Title: B0205.12 YtxH domain-containing protein in Caenorhabditis elegans

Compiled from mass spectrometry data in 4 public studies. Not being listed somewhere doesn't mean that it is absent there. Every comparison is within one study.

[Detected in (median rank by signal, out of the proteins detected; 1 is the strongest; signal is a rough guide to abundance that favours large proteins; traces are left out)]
intestine [no. 1500 of 2200 (1 study)]
whole animal [no. 2300 of 4300 (1 study)]
young adult [no. 2800 of 5400 (1 study)]
whole organism [no. 2900 of 4500 (1 study)]

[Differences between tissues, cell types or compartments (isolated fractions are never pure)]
gonad vs intestine, tissue pooled from five worms, in Caenorhabditis elegans: 4.5× lower (n=4)